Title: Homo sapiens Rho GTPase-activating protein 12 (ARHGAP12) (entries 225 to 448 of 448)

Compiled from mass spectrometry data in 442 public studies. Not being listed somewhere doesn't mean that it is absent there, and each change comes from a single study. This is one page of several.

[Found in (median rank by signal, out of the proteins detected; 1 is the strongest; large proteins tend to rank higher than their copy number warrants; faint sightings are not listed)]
- granulosa cells	no. 3800 of 5700 (1 study)
- Huh7 cells	no. 4500 of 7900 (6 studies, 2600 to 5200)
- HaCaT cells (Homo sapiens with Human alphaherpesvirus 1)	no. 3900 of 5800 (1 study)
- TIG-3 cells	no. 4100 of 6700 (1 study)
- dermal microvascular endothelial cells	no. 4200 of 6700 (2 studies, 3700 to 4600)
- pericytes	no. 4100 of 6500 (1 study)
- temporal cortex	no. 3700 of 5300 (1 study)
- bronchial epithelial cells	no. 3800 of 5500 (1 study)
- K562 cells	no. 4500 of 7700 (7 studies, 2900 to 5100)
- RCC4 cells	no. 4100 of 6300 (1 study)
- bronchial epithelial cells (Homo sapiens with Severe acute respiratory syndrome-related coronavirus)	no. 3800 of 5400 (1 study)
- bone marrow mesenchymal stromal cells	no. 3900 of 5800 (1 study)
- differentiated neural progenitor cells	no. 4000 of 5900 (1 study)
- Huh7 cells (Homo sapiens with SARS coronavirus)	no. 4200 of 6500 (1 study)
- EGI-1 cells	no. 4000 of 5800 (1 study)
- 22Rv1 cells	no. 4500 of 7300 (1 study)
- Huh7 cells (Homo sapiens with MERS coronavirus)	no. 4400 of 6900 (1 study)
- T47D cells	no. 4200 of 6200 (2 studies, 3600 to 4800)
- LPS141 cells	no. 4300 of 6600 (1 study)
- PANC-1 cells	no. 4700 of 7800 (3 studies, 3100 to 4700)
- liver	no. 4100 of 6000 (3 studies, 3200 to 4900)
- KYSE-270 cells	no. 4900 of 8300 (1 study)
- adrenal gland	no. 4500 of 6900 (2 studies, 4100 to 4800)
- Huh7 cells (Homo sapiens with Severe acute respiratory syndrome coronavirus 2)	no. 4700 of 7600 (1 study)
- pericytes (Homo sapiens with Severe acute respiratory syndrome coronavirus 2)	no. 4300 of 6500 (1 study)
- OECM-1 cells	no. 4400 of 6700 (1 study)
- 293T cells	no. 4700 of 7600 (1 study)
- MelJuSo cells	no. 4400 of 6700 (1 study)
- A2780 cells	no. 4700 of 7300 (1 study)
- QBI-293 cells	no. 4600 of 7000 (1 study)
- H1299 cells	no. 4700 of 7500 (2 studies, 4200 to 5200)
- pericytes (Homo sapiens with Human immunodeficiency virus 1 with Severe acute respiratory syndrome coronavirus 2)	no. 4400 of 6500 (1 study)
- TT cells	no. 4900 of 8100 (1 study)
- cholangiocytes	no. 4800 of 7500 (1 study)
- PC-3 cells	no. 4700 of 7200 (2 studies, 4500 to 4900)
- 293T cells (Homo sapiens with Severe acute respiratory syndrome coronavirus 2)	no. 4800 of 7600 (1 study)
- fibroblasts (Homo sapiens with human cytomegalovirus)	no. 4500 of 6600 (1 study)
- ovarian tumor	no. 5100 of 8100 (2 studies, 4600 to 5500)
- Ishikawa cells	no. 4700 of 6800 (1 study)
- Flp-In T-REx 293 cells	no. 5300 of 8300 (1 study)
- PSN1 cells	no. 5500 of 8900 (1 study)
- placenta barrier model	no. 4900 of 7000 (1 study)
- KBM-7 cells	no. 5100 of 7500 (1 study)
- HEK293T cells	no. 5200 of 7700 (8 studies, middle half 4400 to 5400)
- NALM-6 cells	no. 5500 of 8100 (1 study)
- kidney endothelial cells	no. 5600 of 8500 (1 study)
- Merkel cell carcinoma xenograft tumor (Homo sapiens with Mus musculus)	no. 6300 of 11000 (1 study)
- cultured cancer cells	no. 5600 of 8300 (1 study)
- cardiac endothelial cells	no. 5700 of 8400 (1 study)
- lung endothelial cells	no. 5900 of 8500 (1 study)
- blood outgrowth endothelial cells	no. 5800 of 8300 (1 study)
- JJN-3 cells	no. 5900 of 8400 (1 study)

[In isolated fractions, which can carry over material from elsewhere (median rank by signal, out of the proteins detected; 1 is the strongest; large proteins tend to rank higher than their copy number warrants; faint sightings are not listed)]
- HCT116 cells, membranes	no. 1000 of 3800 (1 study)
- spinal cord, synaptoneurosomes	no. 1400 of 5500 (1 study)
- angular gyrus, sarkosyl-insoluble fraction	no. 1800 of 7500 (1 study)
- A549 cells, early endosomes (Homo sapiens with Influenza A virus)	no. 2100 of 7400 (1 study)

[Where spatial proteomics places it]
- cytosol	NCI-H1568 cells, SGBS preadipocytes
- cytoplasm	MRC-5 cells, fibroblasts

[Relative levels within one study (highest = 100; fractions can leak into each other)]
- HCC70 cells 100, BT-549 cells 91, MCF7 cells 90, HCC1937 cells 83, down to SK-BR-3 cells 47
- HT-29 cells 100, induced pluripotent stem cells 66, RKO cells 31
- A375 cells 100, RPMI-7951 cells 59, SH-4 cells 43, SK-MEL-1 cells 41, down to SK-MEL-3 cells 29
- MN-60 cells 100, CCRF-SB cells 92, ALL-SIL cells 80, HPB-ALL cells 79, down to TALL-104 cells 31
- COR-L24 cells 100, TT cells 65, KYSE-270 cells 59, SU.86.86 cells 11
- SK-N-AS cells 100, CAL-33 cells 71, HEK293T cells 51, Jurkat cells 17
- HCT116 cells 100, U2OS cells 42, RPE1 cells 33, HEK293T cells 23
- PLC/PRF/5 cells 100, Hep3B cells 97, HLF cells 96, HepG2 cells 93, down to SNU-182 cells 13
- NCI-H2030 cells 100, MCF7 cells 55, SK-MEL-147 cells 54, A431 cells 51, down to Jurkat cells 7
- AsPC-1 cells 100, MIA PaCa-2 cells 93, HPAC cells 57, SW1990 cells 31, down to Panc 10.05 cells 6
- A549 cells 100, GAMG cells 98, HepG2 cells 89, U2OS cells 85, down to Jurkat cells 9
- PLC/PRF/5 cells 100, Hep3B cells 97, HLF cells 95, HepG2 cells 92, down to SNU-182 cells 13

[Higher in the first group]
- human acute myeloid leukaemia cells | TGS1 knockdown vs control shRNA | 1.5× (n=3)
- human neocortex-derived neuroepithelial stem cell cultures | 30 days of differentiation vs undifferentiated stem cells | 2.3× (n=3)
- human neocortex-derived neuroepithelial stem cell cultures | 60 days of differentiation vs undifferentiated stem cells | 2.5× (n=3)
- human neocortex-derived neuroepithelial stem cell cultures | 90 days of differentiation vs undifferentiated stem cells | 3.1× (n=3)
- human neocortex-derived neuroepithelial stem cell cultures | 120 days of differentiation vs undifferentiated stem cells | 2.5× (n=2)
- human HT-1080 cells | PSTK knockout vs wild type, both treated with BSO | 1.5× (n=5)
- induced hepatocytes differentiated from human iPSCs in culture vs human induced pluripotent stem cells | induced hepatocytes vs iPSCs, both control | 1.5× (n=5)
- immortalized human KM155C25 skeletal muscle satellite cells | differentiation day 3 (72 h) vs proliferating myoblasts (day -1) | 1.3× (n=3)
- immortalized human KM155C25 skeletal muscle satellite cells | differentiation day 4 (96 h) vs proliferating myoblasts (day -1) | 1.4× (n=3)
- liver tissue from patients with hepatocellular carcinoma | hepatocellular carcinoma tumor vs adjacent non-tumor tissue | 3× (n=124)
- human MCF-7 breast cancer cells | FGF2 (24 h) vs control | 1.9× (n=3)
- human MCF-7 breast cancer cells | FGF4 (24 h) vs control | 2.1× (n=3)
- human MDA-MB-231 breast cancer cells | palbociclib (7 days) vs DMSO, in serum-containing medium | 1.4× (n=2)
- human MDA-MB-231 breast cancer cells vs human MCF-10A breast epithelial cells | MDA-MB-231 triple-negative breast cancer cells vs non-tumorigenic MCF-10A cells | 2× (n=9)
- human MDA-MB-231 triple-negative breast cancer cells | radioresistant vs parental (radiosensitive) | 1.5× (n=3)
- human MHH-ES-1 Ewing sarcoma cells with doxycycline-inducible EWSR1-FLI1 shRNA | doxycycline-induced EWSR1-FLI1 knockdown vs untreated | 1.6× (n=3)
- primary human myotubes differentiated in culture from skeletal muscle myoblasts in serum-free medium | IGF1 supplementation vs none, day 3 of differentiation | 1.5× (n=4)
- primary human myotubes differentiated in culture from skeletal muscle myoblasts in serum-free medium | IGF1 supplementation vs none, day 5 of differentiation | 3× (n=4)
- primary human myotubes differentiated in culture from skeletal muscle myoblasts in serum-free medium | IGF1 supplementation vs none, day 7 of differentiation | 3.6× (n=4)
- primary human myotubes differentiated in culture from skeletal muscle myoblasts in serum-free medium | IGF1 supplementation vs none, day 8 of differentiation | 5.7× (n=4); this study has 4 more such comparisons
- pancreatic cells differentiated in vitro from human embryonic stem cell line HUES8 | day 59 duct-like organoids vs day 13 pancreatic progenitors | 1.5× (n=3)
- human PC3 prostate cancer cells vs human RWPE-1 benign prostate epithelial cells | PC3 prostate cancer cells vs benign RWPE-1 cells, both in MEM | 1.9× (n=3)
- human SH-SY5Y neuroblastoma cells | differentiated vs undifferentiated, wild type | 1.7× (n=3)
- primary human umbilical vein endothelial cells (HUVEC) | 1 mM glyoxal (48 h) vs untreated | 1.5× (n=4)
- human UM-Chor1 chordoma cells expressing Cas9 | TBXT-inhibiting DARPin D4 vs control DARPin E3_5, both with non-targeting sgRNA | 1.5× (n=3)

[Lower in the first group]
- primary B cells isolated from human peripheral blood and cultured | EBV infection (4 days) vs uninfected | 1.5× (n=3)
- 10-week cortical organoids differentiated from human induced pluripotent stem cells vs human induced pluripotent stem cells (UCLiOO017-A-1 line) | cortical organoids (IDMA medium) vs undifferentiated iPSCs | 6.7× (n=3)
- human HMC3 microglial cells | Torin2 (24 h) vs DMSO | 2.3× (n=3)
- human hiPSC-derived Ngn2-induced neurons vs human hiPSCs | Ngn2-induced neurons (18 days) vs hiPSCs | 5.6× (n=2)
- H9 human embryonic stem cells differentiating into induced neurons by NGN2 induction | day 1 vs day 0 of neuronal differentiation | 1.5× (n=2)
- H9 human embryonic stem cells differentiating into induced neurons by NGN2 induction | day 2 vs day 0 of neuronal differentiation | 2× (n=2)
- H9 human embryonic stem cells differentiating into induced neurons by NGN2 induction | day 4 vs day 0 of neuronal differentiation | 2.2× (n=2)
- H9 human embryonic stem cells differentiating into induced neurons by NGN2 induction | day 6 vs day 0 of neuronal differentiation | 2.1× (n=2); this study has 3 more such comparisons
- human iPSC-derived cells carrying doxycycline-inducible NGN2, cultured feeder-free | day 7 of neuronal induction vs undifferentiated iPSCs | 2.2× (n=3)
- human iPSC-derived cells carrying doxycycline-inducible NGN2, cultured feeder-free | day 14 of neuronal induction vs undifferentiated iPSCs | 1.9× (n=3)
- small extracellular vesicles from the supernatant of human iPSC-derived astrocytes | JC polyomavirus infection (day 14) vs mock infection | 1.6× (n=4)
- small extracellular vesicles from the supernatant of human iPSC-derived astrocytes | JC polyomavirus infection (day 21) vs mock infection | 1.7× (n=4)
- small extracellular vesicles from the supernatant of human iPSC-derived astrocytes | JC polyomavirus infection (day 28) vs mock infection | 2× (n=4)
- small extracellular vesicles from the supernatant of human iPSC-derived astrocytes | TNFα and IL-1β stimulation (14 days) vs unstimulated | 1.8× (n=5)
- human KOLF2.1J iPSCs differentiated into neurons in culture | day 3 of neuronal differentiation vs undifferentiated iPSCs | 2× (n=5)
- human KOLF2.1J iPSCs differentiated into neurons in culture | day 7 of neuronal differentiation vs undifferentiated iPSCs | 1.8× (n=5)
- human KOLF2.1J iPSCs differentiated into neurons in culture | day 10 of neuronal differentiation vs undifferentiated iPSCs | 1.6× (n=5)
- human NGN3-inducible iPSC-derived neurons (NGN3m line) differentiated in culture | day 3 vs day 0 of doxycycline-induced NGN3 differentiation | 1.7× (n=3)
- human Ff-I01 iPSCs differentiated into hepatocyte-like cells in 2D culture | day 7 of differentiation vs day 0 iPSCs | 2× (n=3)
- human Ff-I01 iPSCs differentiated into hepatocyte-like cells in 2D culture | day 9 of differentiation vs day 0 iPSCs | 1.6× (n=3)
- human Ff-I01 iPSCs differentiated into hepatocyte-like cells in 2D culture | day 11 of differentiation vs day 0 iPSCs | 1.7× (n=3)
- human Ff-I01 iPSCs differentiated into hepatocyte-like cells in 2D culture | day 13 of differentiation vs day 0 iPSCs | 1.7× (n=3)
- human Ff-I01 iPSCs differentiated into hepatocyte-like cells in 2D culture | day 17 of differentiation vs day 0 iPSCs | 2.1× (n=2)
- human K562 chronic myeloid leukemia cells and their imatinib-resistant derivative ImR | imatinib-resistant ImR vs parental K562, both drug-free | 1.8× (n=4)
- human KGN granulosa tumor cells | PUM2 siRNA vs non-targeting siRNA | 1.6× (n=3)
- human LX-2 hepatic stellate cell line lysates | TGF-β1 vs untreated | 1.7× (n=6)
- human MiaPaCa-2 pancreatic cancer cells | FT709 (10 µM, 24 h) vs DMSO | 1.6× (n=6)
- human MiaPaCa-2 pancreatic cancer cells | WEHI-092 (10 µM, 24 h) vs DMSO | 1.6× (n=5)
- hSYN1::dTomato-positive cells FACS-sorted from telencephalic organoids grown from human H9 dual reporter stem cells | day 120 vs day 40 in hSYN1::dTomato+ neurons | 1.5× (n=3)
- human PaTu-8902 pancreatic cancer cells | 500 nM brequinar (7 days) vs DMSO | 1.4× (n=3)
- human PaTu-8902 pancreatic cancer cells | 5 uM brequinar (7 days) vs DMSO | 1.5× (n=3)
- human PaTu-8988T pancreatic cancer cells | 5 uM brequinar (24 h) vs DMSO | 1.3× (n=3)

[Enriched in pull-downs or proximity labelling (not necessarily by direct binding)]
- streptavidin pull-downs from human 16HBE bronchial epithelial cells | CAR-BirA BioID vs control construct | quantified only in CAR-BirA (n=4)
- streptavidin pull-downs from human A2780 ovarian cancer cells expressing mycBirA* | mycBirA*-Rab25 vs mycBirA* alone | quantified only in Rab25 (n=4)
- PhastID proximity-labeling streptavidin pull-downs from human A549 cells | KRAS G12D PhastID pull-down vs no-bait control | 3.2× (n=3)
- streptavidin pull-downs of biotinylated proteins from CD9-knockout human A549 lung epithelial cells | CD9-TurboID vs cytosolic TurboID, 60 min biotin | 2.4× (n=3)
- streptavidin pull-downs of APEX2-labelled proteins from human HEK293T cells expressing APEX2 fusion constructs | wild-type ZFP36L1-APEX2 pull-down vs GFP-APEX2 control | 2.2× (n=3)

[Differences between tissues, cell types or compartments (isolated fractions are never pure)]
- Homo sapiens A549 cells | late vs early endosomes, infected without amphotericin B | 1.8× lower (n=3)
- Homo sapiens CD4+ T cells | nucleus vs cytosol, resting cells | 2.9× lower (n=3)
- Homo sapiens CD4+ T cells | membrane/organelle fraction vs cytosol, resting cells | 2.3× lower (n=3)
- Homo sapiens | HCT116 vs HCT15 cells, both with BSA vehicle | 2.7× higher (n=6)
- Homo sapiens | HT-29 cells vs iPSCs | 1.5× higher (n=3)
- extracellular vesicles from conditioned medium of human Jurkat cells | 100,000 g pellet vs 10,000 g pellet | 3.1× higher (n=3)
- human neural stem cells | nucleus vs cytosol | 1.7× lower (n=4)
- Homo sapiens | ductal organoids vs exocrine tissue | 2.4× higher (n=2)
- Homo sapiens | RKO cells vs iPSCs | 2.1× lower (n=3)
- human SW620 colorectal cancer cells | small extracellular vesicles vs cell lysate | quantified only in SW620 sEV (n=3)
- human SW620 colorectal cancer cells | large extracellular vesicles vs cell lysate | quantified only in SW620 lEV (n=3)
- human SW620 colorectal cancer cells | small membrane-bound remnants vs cell lysate | quantified only in SW620 sMB-R (n=3)
- Homo sapiens | fibroblast-like synoviocytes vs mesenchymal stromal cells | 2.2× higher (n=5)

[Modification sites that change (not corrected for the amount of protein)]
- S103 phosphorylation (Q8IWW6): human BL-2 Burkitt lymphoma cells | 30 min anti-IgM stimulation vs unstimulated, both with DMSO solvent | 1.9× lower (n=2)
- S103 phosphorylation (Q8IWW6): human DLD-1 cells | 10% serum (10 min) vs untreated | 1.8× lower (n=4)
- S103 phosphorylation (Q8IWW6): human ML-1 cells | 10% serum (10 min) vs untreated | 3.1× lower (n=4)
- S103 phosphorylation (Q8IWW6): human OVCAR5 ovarian cancer cells | cisplatin for 24 h vs untreated, V5-CT45 cells | 2× lower (n=4)
- S103 phosphorylation (Q8IWW6): human PANC-1 pancreatic carcinoma cells | vvDD-IL2 vaccinia virus infection vs mock | 2× lower (n=4)
- S103 phosphorylation (Q8IWW6): human retinal pigment epithelial cells | USP7 inhibitor (4 h) vs untreated | 1.3× higher (n=2)
- S149 phosphorylation (Q8IWW6): human BT-474 cells | 10% serum (10 min) vs untreated | 4.2× lower (n=4)
- S165 phosphorylation (Q8IWW6): human NCI-H358 lung cancer cells | MRTX1257 (24 h) vs DMSO | 1.3× higher (n=4)
- S165 phosphorylation (Q8IWW6): human retinal pigment epithelial cells | USP7 inhibitor (2 h) vs untreated | 1.4× higher (n=3)
- S165 phosphorylation (Q8IWW6): human retinal pigment epithelial cells | okadaic acid vs untreated | 1.4× higher (n=3)
- S165 phosphorylation (Q8IWW6): human pluripotent stem cells differentiating into cerebral organoids | 4 days vs 0 min of differentiation | 1.4× lower (n=4)
- S165 phosphorylation (Q8IWW6): human SW-480 colorectal adenocarcinoma cells | LB-100 (4 µM, 12 h) vs untreated | 1.9× higher (n=4)
- S176 phosphorylation (Q8IWW6): human 5637 bladder cancer cells | hypoxia and glucose deprivation vs normoxia and glucose-replete | 2.6× higher (n=3)
- S176 phosphorylation (Q8IWW6): human HaCaT cells | 10% serum (10 min) vs untreated | 1.8× higher (n=4)
- S176 phosphorylation (Q8IWW6): human ML-1 cells | 10% serum (10 min) vs untreated | 1.7× higher (n=4)
- S176 phosphorylation (Q8IWW6): human OVCAR5 ovarian cancer cells | cisplatin for 24 h vs untreated, V5-CT45 cells | 2× lower (n=4)
- S176 phosphorylation (Q8IWW6): human pluripotent stem cells differentiating into cerebral organoids | 8 days vs 0 min of differentiation | 1.5× higher (n=4)
- S176 phosphorylation (Q8IWW6): human SW837 colorectal cancer cells | MRTX1257 (72 h) vs DMSO | 1.5× lower (n=4)
- S176 phosphorylation (Q8IWW6): human T24 bladder cancer cells | hypoxia and glucose deprivation vs normoxia and glucose-replete | 2.9× higher (n=3)
- S201 phosphorylation (Q8IWW6): human OVCAR5 ovarian cancer cells | cisplatin for 24 h vs untreated, V5 control cells | 1.8× higher (n=4)
- S201 phosphorylation (Q8IWW6): differentiated human SGBS adipocytes at day 12 | 2 µM rosiglitazone vs solvent control | 1.7× higher (n=4)
- S201 phosphorylation (Q8IWW6): human U251 glioblastoma cells | 10 µM L41 (72 h) vs untreated | 2× lower (n=4)
- S213 phosphorylation (Q8IWW6): human 59M ovarian cancer cells | CT45 siRNA vs control siRNA, untreated | 1.5× higher (n=4)
- S213 phosphorylation (Q8IWW6): human foreskin fibroblast HFF-1 cells | monkeypox virus infection (24 h) vs mock | 2.6× higher (n=5)
- S213 phosphorylation (Q8IWW6): human OVCAR5 ovarian cancer cells | cisplatin for 24 h vs untreated, V5 control cells | 1.7× higher (n=4)
- S213 and/or S215 phosphorylation (Q8IWW6): differentiated human SGBS adipocytes at day 12 vs human SGBS preadipocytes | differentiated adipocytes (solvent) vs preadipocytes | 3.7× higher (n=4)
- S215 phosphorylation (Q8IWW6): human HaCaT cells | 10% serum (10 min) vs untreated | 2.4× lower (n=4)
- S215 phosphorylation (Q8IWW6): human foreskin fibroblast HFF-1 cells | monkeypox virus infection (24 h) vs mock | 2.6× higher (n=5)
- S215 phosphorylation (Q8IWW6): human ML-1 cells | 10% serum (10 min) vs untreated | 19× lower (n=4)
- S215 phosphorylation (Q8IWW6): human OVCAR5 ovarian cancer cells | cisplatin for 24 h vs untreated, V5 control cells | 1.9× higher (n=4)
- S215 phosphorylation (Q8IWW6): human RPE-1 retinal pigment epithelial cells | DYRK1A(WT)-SFB overexpression vs parental | 1.6× higher (n=4)
- S215 phosphorylation (Q8IWW6): human RPE-1 retinal pigment epithelial cells | kinase-dead DYRK1A(K188R)-SFB vs wild-type DYRK1A-SFB overexpression | 1.6× lower (n=4)
- S240 phosphorylation (Q8IWW6): human OVCAR5 ovarian cancer cells | cisplatin for 24 h vs untreated, V5 control cells | 2× higher (n=4)
- S240 phosphorylation (Q8IWW6): human OVCAR5 ovarian cancer cells | cisplatin for 24 h vs untreated, V5-CT45 cells | 2.3× higher (n=4)
- S240 phosphorylation (Q8IWW6): human retinal pigment epithelial cells | okadaic acid vs untreated | 1.4× lower (n=3)
- S240 phosphorylation (Q8IWW6): differentiated human SGBS adipocytes at day 12 vs human SGBS preadipocytes | differentiated adipocytes (solvent) vs preadipocytes | 2.1× higher (n=4)
- S240 phosphorylation (Q8IWW6): human U251 glioblastoma cells | 10 µM L41 (72 h) vs untreated | 1.7× lower (n=4)
- S240 and/or Y243 phosphorylation (Q8IWW6): human MCF10A cells, confluent, 24 h after medium change | PTPRK knockout vs wild type | 1.5× higher (n=3)
- S240 and/or Y243 phosphorylation (Q8IWW6): human SW620 colorectal carcinoma cells | regorafenib, selumetinib, vemurafenib and GDC-0994 combination vs vehicle | 1.6× lower (n=2)
- S262 phosphorylation (Q8IWW6): human cardiac myocytes (HCM) in culture | 10% serum (10 min) vs untreated | 2× higher (n=4)
- S262 phosphorylation (Q8IWW6): human DLD-1 cells | 10% serum (10 min) vs untreated | 2× higher (n=4)
- S262 phosphorylation (Q8IWW6): human HepG2 cells | 10% serum (10 min) vs untreated | 1.9× higher (n=4)
- S262 phosphorylation (Q8IWW6): human ML-1 cells | 10% serum (10 min) vs untreated | 2× higher (n=4)
- S406 phosphorylation (Q8IWW6): human D425 medulloblastoma cells | Prostetin (250 nM, 1 h) vs DMSO, both stimulated with bFGF | 1.4× lower (n=3)
- S423 phosphorylation (Q8IWW6): human 5637 bladder cancer cells | hypoxia and glucose deprivation vs normoxia and glucose-replete | 2.5× higher (n=3)
- S423 phosphorylation (Q8IWW6): human BT-474 cells | 10% serum (10 min) vs untreated | 1.6× higher (n=4)
- S423 phosphorylation (Q8IWW6): human cardiac myocytes (HCM) in culture | 10% serum (10 min) vs untreated | 1.6× higher (n=4)
- S423 phosphorylation (Q8IWW6): human HepG2 cells | 10% serum (10 min) vs untreated | 1.7× higher (n=4)
- S434 phosphorylation (Q8IWW6): human BT-474 cells | 10% serum (10 min) vs untreated | 2.2× higher (n=4)
- S434 phosphorylation (Q8IWW6): human cardiac myocytes (HCM) in culture | 10% serum (10 min) vs untreated | 3.3× higher (n=4)
- S434 phosphorylation (Q8IWW6): human HCT116 cells | Salmonella infection (30 min) vs uninfected | 1.9× higher (n=3)
- S434 phosphorylation (Q8IWW6): human ML-1 cells | 10% serum (10 min) vs untreated | 2.5× higher (n=4)
- S451 phosphorylation (Q8IWW6): human BT-474 cells | 10% serum (10 min) vs untreated | 2.8× higher (n=4)
- S451 phosphorylation (Q8IWW6): human cardiac myocytes (HCM) in culture | 10% serum (10 min) vs untreated | 1.7× higher (n=4)
- S451 phosphorylation (Q8IWW6): human DLD-1 cells | 10% serum (10 min) vs untreated | 5.7× higher (n=4)
- S451 phosphorylation (Q8IWW6): human HepG2 cells | 10% serum (10 min) vs untreated | 2.7× higher (n=4)
- S451 phosphorylation (Q8IWW6): human ML-1 cells | 10% serum (10 min) vs untreated | 3× higher (n=4)
- S460 phosphorylation (Q8IWW6): human MIA PaCa-2 pancreatic cancer cells | MRTX1257 (24 h) vs DMSO | 1.8× lower (n=4)
- S460 phosphorylation (Q8IWW6): human PANC-1 pancreatic carcinoma cells | vvDD-IL2 vaccinia virus infection vs mock | 1.4× higher (n=4)
- S592 phosphorylation (Q8IWW6): human NCI-H358 lung cancer cells | MRTX1257 (24 h) vs DMSO | 1.5× lower (n=4)
- S592 phosphorylation (Q8IWW6): human HMEC-1 microvascular endothelial cells | calcium ionophore-derived EVs (30 min) vs PBS | 1.5× lower (n=3)
- S592 phosphorylation (Q8IWW6): human MIA PaCa-2 pancreatic cancer cells | MRTX1257 (24 h) vs DMSO | 1.6× lower (n=4)
- S592 phosphorylation (Q8IWW6): differentiated human SGBS adipocytes at day 12 | 2 µM rosiglitazone vs solvent control | 5.2× higher (n=4)
- S592 phosphorylation (Q8IWW6): human SW837 colorectal cancer cells | MRTX1257 (24 h) vs DMSO | 1.4× lower (n=4)
- S592 phosphorylation (Q8IWW6): human SW837 colorectal cancer cells | MRTX1257 (72 h) vs DMSO | 1.4× lower (n=4)
- S612 phosphorylation (Q8IWW6): human PANC-1 pancreatic carcinoma cells | vvDD-IL2 vaccinia virus infection vs mock | 1.6× higher (n=4)
- S617 phosphorylation (Q8IWW6): human A549 cells | HBSS starvation (1 h) vs fed DMEM | 6.2× higher (n=6)
- S617 phosphorylation (Q8IWW6): human MIA PaCa-2 pancreatic cancer cells | MRTX1257 (24 h) vs DMSO | 1.4× higher (n=4)
- S617 phosphorylation (Q8IWW6): human retinal pigment epithelial cells | USP7 inhibitor (2 h) vs untreated | 1.4× higher (n=3)
- S617 phosphorylation (Q8IWW6): human retinal pigment epithelial cells | okadaic acid vs untreated | 1.8× higher (n=3)
- T230 phosphorylation (Q8IWW6): differentiated human SGBS adipocytes at day 12 vs human SGBS preadipocytes | differentiated adipocytes (solvent) vs preadipocytes | 2.1× higher (n=4)
- T231 phosphorylation (Q8IWW6): washed blood platelets from healthy adult volunteers | CRP-XL (10 µg/ml, 5 min) vs resting | 1.3× lower (n=5)
- T231 phosphorylation (Q8IWW6): human MCF7 breast cancer cells | long-term oestrogen deprivation (LTED) vs estradiol-supplemented wild type | 9.9× higher (n=3)
- T231 phosphorylation (Q8IWW6): human OVCAR5 ovarian cancer cells | cisplatin for 24 h vs untreated, V5 control cells | 2× higher (n=4)
- T231 phosphorylation (Q8IWW6): differentiated human SGBS adipocytes at day 12 vs human SGBS preadipocytes | differentiated adipocytes (solvent) vs preadipocytes | 2.2× higher (n=4)
- T231 phosphorylation (Q8IWW6): human SW620 colorectal carcinoma cells | regorafenib, selumetinib, vemurafenib and GDC-0994 combination vs vehicle | 1.6× lower (n=2)
- T231 and/or S240 phosphorylation (Q8IWW6): human OE19 oesophageal adenocarcinoma cells | lapatinib (2 h) vs DMSO | 11× higher (n=3)
- T639 phosphorylation (Q8IWW6): human BT-474 cells | 10% serum (10 min) vs untreated | 4.8× lower (n=4)
- Y243 tyrosine phosphorylation (Q8IWW6): human TMD8 B-cell lymphoma cells expressing analog-sensitive CSK-T266G | 3-IB-PP1 (120 min) vs DMSO | 1.7× lower (n=2)